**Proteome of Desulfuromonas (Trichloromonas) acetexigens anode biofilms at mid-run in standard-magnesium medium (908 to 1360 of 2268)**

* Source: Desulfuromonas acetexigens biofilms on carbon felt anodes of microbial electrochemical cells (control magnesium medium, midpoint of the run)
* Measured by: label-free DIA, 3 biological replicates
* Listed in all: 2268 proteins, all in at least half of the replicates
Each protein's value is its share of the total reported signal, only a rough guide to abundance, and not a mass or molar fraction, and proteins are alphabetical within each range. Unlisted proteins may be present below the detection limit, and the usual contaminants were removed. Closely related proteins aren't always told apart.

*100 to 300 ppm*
symbol,protein_name
FL622_00090,YihY family inner membrane protein
FL622_01950,Phosphate transporter
FL622_06055,Protein kinase domain-containing protein
FL622_06415,Pilus assembly protein PilY
FL622_09220,Universal stress protein
FL622_11205,Cytochrome-c peroxidase
FL622_11825,Type 4 fimbrial biogenesis protein PilX N-terminal domain-containing protein
FL622_13820,Carbonic anhydrase
FL622_15610,Site-specific DNA-methyltransferase
FL622_16120,Na(+)/H(+) antiporter subunit D
FL622_16305,4Fe-4S dicluster domain-containing protein
lpxB,Lipid-A-disaccharide synthase
nqrA,Na(+)-translocating NADH-quinone reductase subunit A
radA,DNA repair protein RadA

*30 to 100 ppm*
gene,protein_name
acnA,Aconitate hydratase
ald,Alanine dehydrogenase
aroB,3-dehydroquinate synthase
aroC,Chorismate synthase
aroE,Shikimate dehydrogenase (NADP(+))
bamD,Outer membrane protein assembly factor BamD
cas7c,Type I-C CRISPR-associated protein Cas7/Csd2
cobA,uroporphyrinogen-III C-methyltransferase
cobO,Corrinoid adenosyltransferase
dnaA,Chromosomal replication initiator protein DnaA
dnaE,DNA polymerase III subunit alpha
dnaG,DNA primase
dxr,1-deoxy-D-xylulose 5-phosphate reductoisomerase
engB,Probable GTP-binding protein EngB
fbp,"Fructose-1,6-bisphosphatase class 1"
FL622_00035,DUF4332 domain-containing protein
FL622_00045,Efflux RND transporter periplasmic adaptor subunit
FL622_00065,Insulinase family protein
FL622_00145,N-acetylmuramoyl-L-alanine amidase
FL622_00200,DUF2336 domain-containing protein
FL622_00260,MCE family protein
FL622_00290,ABC transporter ATP-binding protein
FL622_00300,Tetratricopeptide repeat protein
FL622_00335,Hsp70 family protein
FL622_00350,Response regulator
FL622_00375,NfeD family protein
FL622_00425,histidine kinase
FL622_00475,Redoxin domain-containing protein
FL622_00545,histidine kinase
FL622_00595,Diguanylate cyclase
FL622_00650,Thioredoxin family protein
FL622_00655,Potassium transporter
FL622_00660,NAD(P)H oxidoreductase
FL622_00680,Prephenate dehydrogenase/arogenate dehydrogenase family protein
FL622_00725,Pseudouridine synthase
FL622_00780,ABC transporter permease
FL622_00870,Uncharacterized protein
FL622_00885,Aldehyde ferredoxin oxidoreductase
FL622_00900,ATP-binding cassette domain-containing protein
FL622_00905,ABC transporter permease
FL622_00915,ABC transporter permease
FL622_00970,AMP-binding protein
FL622_00990,YicC family protein
FL622_01005,"Bifunctional (P)ppGpp synthetase/guanosine-3',5'-bis(Diphosphate) 3'-pyrophosphohydrolase"
FL622_01010,RidA family protein
FL622_01075,Pseudouridine synthase
FL622_01080,Tetratricopeptide repeat protein
FL622_01120,LrgB family protein
FL622_01150,DUF4388 domain-containing protein
FL622_01185,Chemotaxis protein methyltransferase
FL622_01200,Response regulator
FL622_01235,Methylated-DNA--[protein]-cysteine S-methyltransferase
FL622_01365,EVE domain-containing protein
FL622_01565,OmpA family protein
FL622_01585,Cupin domain-containing protein
FL622_01630,EAL domain-containing protein
FL622_01655,Creatininase family protein
FL622_01695,ABC transporter substrate-binding protein
FL622_01725,Uncharacterized protein
FL622_01820,ChaN family lipoprotein
FL622_01825,AMIN domain-containing protein
FL622_01975,Nitroreductase
FL622_02000,Phosphoribosylformylglycinamidine synthase subunit PurQ
FL622_02015,histidine kinase
FL622_02050,Porin
FL622_02115,DUF465 domain-containing protein
FL622_02230,Uncharacterized protein
FL622_02280,DUF481 domain-containing protein
FL622_02300,Alpha/beta hydrolase
FL622_02330,Response regulator
FL622_02335,Diguanylate cyclase
FL622_02345,PH domain-containing protein
FL622_02350,M48 family metalloprotease
FL622_02385,Hydrolase
FL622_02410,DUF4136 domain-containing protein
FL622_02425,Threonylcarbamoyl-AMP synthase
FL622_02475,DUF448 domain-containing protein
FL622_02595,PTS sugar transporter subunit IIA
FL622_02675,DNA-binding protein
FL622_02730,Aminopeptidase P family protein
FL622_02855,Uncharacterized protein
FL622_03025,Tetratricopeptide repeat protein
FL622_03060,FliI/YscN family ATPase
FL622_03110,Flagellar motor switch protein FliM
FL622_03260,Glycine betaine ABC transporter substrate-binding protein
FL622_03280,GAF domain-containing protein
FL622_03285,Cell shape-determining protein MreB
FL622_03345,Hsp20/alpha crystallin family protein
FL622_03435,EAL domain-containing protein
FL622_03495,tRNA-dihydrouridine synthase
FL622_03600,DUF3365 domain-containing protein
FL622_03605,Bifunctional homocysteine S-methyltransferase/methylenetetrahydrofolate reductase
FL622_03770,GTP cyclohydrolase 1 type 2 homolog
FL622_03895,Rrf2 family transcriptional regulator
FL622_03995,Pseudouridine synthase
FL622_04060,M48 family metallopeptidase
FL622_04090,histidine kinase
FL622_04115,Glycoside hydrolase
FL622_04125,Response regulator
FL622_04140,DNA 3'-5' helicase
FL622_04180,DUF3187 family protein
FL622_04185,DUF4136 domain-containing protein
FL622_04205,Aminodeoxychorismate/anthranilate synthase component II
FL622_04390,SPOR domain-containing protein
FL622_04395,HlyD family efflux transporter periplasmic adaptor subunit
FL622_04400,ABC transporter ATP-binding protein
FL622_04405,FtsX-like permease family protein
FL622_04460,TIGR03013 family PEP-CTERM/XrtA system glycosyltransferase
FL622_04475,Polysaccharide biosynthesis tyrosine autokinase
FL622_04485,AAA family ATPase
FL622_04490,DUF3473 domain-containing protein
FL622_04510,"Glycosyltransferase, exosortase A system-associated"
FL622_04545,Glycosyltransferase family 1 protein
FL622_04550,Glycosyltransferase family 2 protein
FL622_04775,Acyl-CoA thioesterase
FL622_04835,Fic family protein
FL622_04840,type I site-specific deoxyribonuclease
FL622_04870,Amidohydrolase family protein
FL622_04925,cysteine desulfurase
FL622_04975,Sigma-54-dependent Fis family transcriptional regulator
FL622_05040,Type I restriction enzyme endonuclease subunit
FL622_05075,site-specific DNA-methyltransferase (adenine-specific)
FL622_05120,Lecithin:cholesterol acyltransferase
FL622_05200,PfaD family polyunsaturated fatty acid/polyketide biosynthesis protein
FL622_05210,3-hydroxydecanoyl-[acyl-carrier-protein] dehydratase
FL622_05215,Efflux RND transporter permease subunit
FL622_05250,Agmatine deiminase family protein
FL622_05310,NAD-dependent epimerase/dehydratase family protein
FL622_05320,Sulfatase-like hydrolase/transferase
FL622_05490,FAD-dependent oxidoreductase
FL622_05495,Histidine triad nucleotide-binding protein
FL622_05505,DNA repair exonuclease
FL622_05585,Uncharacterized protein
FL622_05600,Putative baseplate assembly protein
FL622_05715,AI-2E family transporter
FL622_05775,Enoyl-CoA hydratase/isomerase family protein
FL622_05790,Crp/Fnr family transcriptional regulator
FL622_05830,DUF3108 domain-containing protein
FL622_05850,Polysaccharide biosynthesis protein
FL622_05930,NAD(P)-dependent oxidoreductase
FL622_05990,"dTDP-glucose 4,6-dehydratase"
FL622_06035,Glycosyltransferase family 9 protein
FL622_06065,Glycosyltransferase family 2 protein
FL622_06075,Glycosyltransferase family 4 protein
FL622_06080,Glycosyltransferase
FL622_06105,3-deoxy-D-manno-octulosonic acid transferase
FL622_06265,histidine kinase
FL622_06310,TrkA family potassium uptake protein
FL622_06315,C-type cytochrome
FL622_06340,Type II secretion system F family protein
FL622_06360,Riboflavin biosynthesis protein
FL622_06370,DUF1015 domain-containing protein
FL622_06405,Prepilin-type N-terminal cleavage/methylation domain-containing protein
FL622_06505,Glutamate--cysteine ligase
FL622_06740,Methyltransferase domain-containing protein
FL622_06745,DUF3047 domain-containing protein
FL622_06760,4Fe-4S binding protein
FL622_06830,Dicarboxylate transport domain-containing protein
FL622_06995,Fibronectin type-III domain-containing protein
FL622_07015,RelA/SpoT domain-containing protein
FL622_07045,DUF1015 domain-containing protein
FL622_07120,Chemotaxis protein CheW
FL622_07175,TNase-like domain-containing protein
FL622_07210,DUF115 domain-containing protein
FL622_07250,FkbM family methyltransferase
FL622_07265,Thiamine pyrophosphate enzyme N-terminal TPP-binding domain-containing protein
FL622_07275,N-acylneuraminate-9-phosphate synthase
FL622_07350,PilZ domain-containing protein
FL622_07370,Cold-shock protein
FL622_07380,Cytochrome ubiquinol oxidase subunit I
FL622_07525,Ribonucleoside triphosphate reductase
FL622_07585,histidine kinase
FL622_07605,CxxxxCH/CxxCH domain-containing protein
FL622_07650,Flavodoxin family protein
FL622_07675,Type II secretion system protein M
FL622_07740,DUF4136 domain-containing protein
FL622_07745,PilZ domain-containing protein
FL622_07760,histidine kinase
FL622_07770,DNA-directed DNA polymerase
FL622_07835,MATE family efflux transporter
FL622_07850,Pyridoxal phosphate homeostasis protein
FL622_07860,Diguanylate cyclase
FL622_07950,Chloride channel protein
FL622_08015,Sigma-54-dependent Fis family transcriptional regulator
FL622_08125,Chemotaxis protein CheA
FL622_08185,histidine kinase
FL622_08205,HAMP domain-containing protein
FL622_08405,Insulinase family protein
FL622_08410,GAF domain-containing protein
FL622_08440,Sensor protein
FL622_08450,HAMP domain-containing protein
FL622_08485,Antibiotic biosynthesis monooxygenase
FL622_08550,Beta-ketoacyl-[acyl-carrier-protein] synthase family protein
FL622_08560,Lysophospholipid acyltransferase family protein
FL622_08670,DUF169 domain-containing protein
FL622_08760,Beta-ketoacyl-[acyl-carrier-protein] synthase family protein
FL622_08785,Phenylacetate--CoA ligase family protein
FL622_08790,Aromatic amino acid lyase
FL622_08810,DUF3261 domain-containing protein
FL622_08875,Pyridine nucleotide-disulfide oxidoreductase
FL622_08975,Aldehyde dehydrogenase family protein
FL622_09005,site-specific DNA-methyltransferase (adenine-specific)
FL622_09035,UbiD family decarboxylase
FL622_09125,Chemotaxis protein CheX
FL622_09130,Response regulator
FL622_09150,tRNA threonylcarbamoyladenosine dehydratase
FL622_09325,ArsR family transcriptional regulator
FL622_09375,Sigma-54-dependent Fis family transcriptional regulator
FL622_09540,Peptidyl-prolyl cis-trans isomerase
FL622_09545,Metal-dependent transcriptional regulator
FL622_09570,TlpA family protein disulfide reductase
FL622_09590,Sigma-54-dependent Fis family transcriptional regulator
FL622_09595,histidine kinase
FL622_09670,MBL fold metallo-hydrolase
FL622_09710,TonB-dependent receptor
FL622_09765,General secretion pathway protein GspE
FL622_09790,Response regulator
FL622_09800,histidine kinase
FL622_09805,Radical SAM protein
FL622_09940,Restriction endonuclease
FL622_09950,Acyl-ACP thioesterase
FL622_10060,Diguanylate cyclase
FL622_10100,histidine kinase
FL622_10145,DUF2232 domain-containing protein
FL622_10220,Phospho-2-dehydro-3-deoxyheptonate aldolase
FL622_10285,Carboxypeptidase regulatory-like domain-containing protein
FL622_10300,Right-handed parallel beta-helix repeat-containing protein
FL622_10335,Transcriptional regulator
FL622_10405,Uncharacterized protein
FL622_10475,HlyC/CorC family transporter
FL622_10480,Class I SAM-dependent methyltransferase
FL622_10500,Cation:proton antiporter
FL622_10585,CarD family transcriptional regulator
FL622_10625,Macro domain-containing protein
FL622_10660,Glutamate synthase subunit beta
FL622_10665,HEAT repeat domain-containing protein
FL622_10835,Pirin family protein
FL622_10840,Diguanylate cyclase
FL622_10850,Efflux RND transporter permease subunit
FL622_10870,Methyl-accepting chemotaxis protein
FL622_10925,HAMP domain-containing protein
FL622_10930,Menaquinol oxidoreductase
FL622_11025,HEAT repeat domain-containing protein
FL622_11465,EAL domain-containing protein
FL622_11550,Amino acid-binding protein
FL622_11615,Type I restriction enzyme endonuclease subunit
FL622_11650,histidine kinase
FL622_11690,Peptidyl-prolyl cis-trans isomerase
FL622_11820,Prepilin-type N-terminal cleavage/methylation domain-containing protein
FL622_11920,Cation-translocating P-type ATPase
FL622_11930,6-bladed beta-propeller
FL622_11940,Methyltransferase
FL622_11980,DUF3102 domain-containing protein
FL622_12135,Acyltransferase family protein
FL622_12150,ABC transporter ATP-binding protein
FL622_12185,AAA family ATPase
FL622_12230,Deoxyguanosinetriphosphate triphosphohydrolase-like protein
FL622_12270,Peptidoglycan DD-metalloendopeptidase family protein
FL622_12300,Restriction endonuclease
FL622_12315,Formylglycine-generating enzyme family protein
FL622_12335,"Class II fructose-1,6-bisphosphate aldolase"
FL622_12350,UPF0020 domain-containing protein
FL622_12465,MBL fold metallo-hydrolase
FL622_12480,KAP NTPase domain-containing protein
FL622_12520,Tellurite resistance TerB family protein
FL622_12535,TPM domain-containing protein
FL622_12565,VacJ family lipoprotein
FL622_12645,LbtU family siderophore porin
FL622_12790,Glycosyltransferase family 2 protein
FL622_12985,Cytochrome c biogenesis protein ResB
FL622_13015,Polyprenyl synthetase family protein
FL622_13025,M23 family metallopeptidase
FL622_13050,Peptidoglycan DD-metalloendopeptidase family protein
FL622_13085,Type 4a pilus biogenesis protein PilO
FL622_13090,PilN domain-containing protein
FL622_13125,PpiC domain-containing protein
FL622_13210,Response regulator
FL622_13220,Tetratricopeptide repeat protein
FL622_13230,Sugar kinase
FL622_13260,"L,D-transpeptidase family protein"
FL622_13310,TonB-dependent receptor plug domain-containing protein
FL622_13320,HDOD domain-containing protein
FL622_13450,"L,D-transpeptidase family protein"
FL622_13455,Choice-of-anchor F family protein
FL622_13480,HAMP domain-containing protein
FL622_13520,SRPBCC family protein
FL622_13525,Sensor domain-containing diguanylate cyclase
FL622_13545,histidine kinase
FL622_13590,Molybdopterin molybdenumtransferase
FL622_13685,EAL domain-containing protein
FL622_13725,Cytotoxic translational repressor of toxin-antitoxin stability system
FL622_13740,Methyltransferase domain-containing protein
FL622_13745,DUF6933 domain-containing protein
FL622_13915,DUF4212 domain-containing protein
FL622_14080,Translation initiation factor Sui1
FL622_14105,Alkene reductase
FL622_14215,MBL fold metallo-hydrolase
FL622_14550,DUF4388 domain-containing protein
FL622_14620,Diguanylate cyclase
FL622_14675,VWA-like domain-containing protein
FL622_14680,ATPase dynein-related AAA domain-containing protein
FL622_14690,Radical SAM protein
FL622_14850,DUF3343 domain-containing protein
FL622_14860,Metallophosphoesterase
FL622_14875,Response regulator
FL622_14925,AI-2E family transporter
FL622_15020,DEAD/DEAH box helicase
FL622_15030,Uncharacterized protein
FL622_15080,ABC transporter ATP-binding protein
FL622_15105,MBL fold metallo-hydrolase
FL622_15355,Aldehyde dehydrogenase (NADP(+))
FL622_15560,histidine kinase
FL622_15655,LEA type 2 family protein
FL622_15660,DUF3482 domain-containing protein
FL622_15720,Universal stress protein
FL622_15745,HEAT repeat domain-containing protein
FL622_15760,PAS domain S-box protein
FL622_15795,Methyltransferase
FL622_15850,4Fe-4S dicluster domain-containing protein
FL622_15855,Heterodisulfide reductase subunit B
FL622_15930,HD domain-containing protein
FL622_16065,Endonuclease/exonuclease/phosphatase domain-containing protein
FL622_16170,Carbon-nitrogen family hydrolase
FL622_16195,Type II toxin-antitoxin system HipA family toxin
FL622_16380,6-bladed beta-propeller
FL622_16415,YncE family protein
FL622_16470,DEAD/DEAH box helicase
FL622_16500,ATP-binding protein
FL622_16530,histidine kinase
FL622_16570,GGDEF domain-containing protein
FL622_16610,DUF814 domain-containing protein
FL622_16615,BCCT family transporter
FL622_16715,Diguanylate cyclase
FL622_16735,nitrite reductase (cytochrome
FL622_16775,Sigma-54-dependent Fis family transcriptional regulator
FL622_16790,histidine kinase
FL622_16855,2-hydroxyacyl-CoA dehydratase
FL622_16990,DUF169 domain-containing protein
FL622_17245,Putative mRNA interferase YoeB
flgA,Flagellar basal body P-ring formation protein FlgA
flgH,Flagellar L-ring protein
flgI,Flagellar P-ring protein
flgM,Negative regulator of flagellin synthesis
flhF,Flagellar biosynthesis protein FlhF
folE2,GTP cyclohydrolase FolE2
fumC,Fumarate hydratase class II
glgA,Glycogen synthase
glnA,Glutamine synthetase
glnD,Bifunctional uridylyltransferase/uridylyl-removing enzyme
glpK,Glycerol kinase
gnd,Decarboxylating 6-phosphogluconate dehydrogenase
grpE,Protein GrpE
gspF,General secretion pathway protein F
gspN,Type II secretion system protein GspN
hflX,GTPase HflX
holA,DNA polymerase III subunit delta
hprK,HPr kinase/phosphorylase
hrcA,Heat-inducible transcription repressor HrcA
hslV,ATP-dependent protease subunit HslV
hybB,Ni/Fe-hydrogenase cytochrome b subunit
hypD,Hydrogenase maturation factor
infC,Translation initiation factor IF-3
ispD,2-C-methyl-D-erythritol 4-phosphate cytidylyltransferase
ispE,4-diphosphocytidyl-2-C-methyl-D-erythritol kinase
ispG,4-hydroxy-3-methylbut-2-en-1-yl diphosphate synthase (flavodoxin)
ispH,4-hydroxy-3-methylbut-2-enyl diphosphate reductase
kbl,2-amino-3-ketobutyrate coenzyme A ligase
kdsB,3-deoxy-manno-octulosonate cytidylyltransferase
larA,Nickel-dependent lactate racemase
larE,ATP-dependent sacrificial sulfur transferase LarE
lgt,Phosphatidylglycerol--prolipoprotein diacylglyceryl transferase
ligA,DNA ligase
lptB,LPS export ABC transporter ATP-binding protein
lptC,LPS export ABC transporter periplasmic protein LptC
lpxC,UDP-3-O-acyl-N-acetylglucosamine deacetylase
lpxK,Multifunctional fusion protein
maf,7-methyl-GTP pyrophosphatase
mce,Methylmalonyl-CoA epimerase
metXA,Homoserine O-acetyltransferase
mfd,Transcription-repair-coupling factor
miaA,tRNA dimethylallyltransferase
miaB,tRNA-2-methylthio-N(6)-dimethylallyladenosine synthase
mltG,Endolytic murein transglycosylase
mnmE,tRNA modification GTPase MnmE
mnmH,tRNA 2-selenouridine(34) synthase MnmH
mntP,Putative manganese efflux pump MntP
mqnE,Aminodeoxyfutalosine synthase
mraZ,Transcriptional regulator MraZ
mreC,Cell shape-determining protein MreC
murB,UDP-N-acetylenolpyruvoylglucosamine reductase
mutS2,Endonuclease MutS2
nqrC,Na(+)-translocating NADH-quinone reductase subunit C
nudC,NAD(+) diphosphatase
nuoE,NADH-quinone oxidoreductase subunit NuoE
panC,Pantothenate synthetase
panP,Putative pyridoxal-dependent aspartate 1-decarboxylase
pepN,Aminopeptidase N
pgeF,Purine nucleoside phosphorylase
pgm,"Phosphoglucomutase (Alpha-D-glucose-1,6-bisphosphate-dependent)"
pilB,Type IV-A pilus assembly ATPase PilB
plsY,Glycerol-3-phosphate acyltransferase
ppc,Phosphoenolpyruvate carboxylase
priA,Primosomal protein N'
prsR,PEP-CTERM-box response regulator transcription factor
pth,Peptidyl-tRNA hydrolase
pyk,Pyruvate kinase
queA,S-adenosylmethionine:tRNA ribosyltransferase-isomerase
queH,Epoxyqueuosine reductase QueH
recF,DNA replication and repair protein RecF
recG,ATP-dependent DNA helicase RecG
rfaP,Lipopolysaccharide core heptose(I) kinase
ribD,Riboflavin biosynthesis protein RibD
ric,Iron-sulfur cluster repair di-iron protein
rimM,Ribosome maturation factor RimM
rlmD,23S rRNA (Uracil(1939)-C(5))-methyltransferase RlmD
rlpA,Endolytic peptidoglycan transglycosylase RlpA
rnj,Ribonuclease J
rsmA,Ribosomal RNA small subunit methyltransferase A
rsmB,16S rRNA (cytosine(967)-C(5))-methyltransferase
ruvB,Holliday junction branch migration complex subunit RuvB
smc,Chromosome partition protein Smc
speA,arginine decarboxylase
sppA,Signal peptide peptidase SppA
tatC,Sec-independent protein translocase protein TatC
tcmP,Three-Cys-motif partner protein TcmP
thiF,Sulfur carrier protein ThiS adenylyltransferase ThiF
thiH,2-iminoacetate synthase ThiH
thyX,Flavin-dependent thymidylate synthase
tilS,tRNA(Ile)-lysidine synthase
tmk,Thymidylate kinase
trkA,Trk system potassium uptake protein TrkA
trpA,Tryptophan synthase alpha chain
trpE,Anthranilate synthase component 1
truD,tRNA pseudouridine synthase D
tsaD,tRNA N6-adenosine threonylcarbamoyltransferase
uvrC,UvrABC system protein C
waaC,Lipopolysaccharide heptosyltransferase I
xseA,Exodeoxyribonuclease 7 large subunit
ylqF,Ribosome biogenesis GTPase A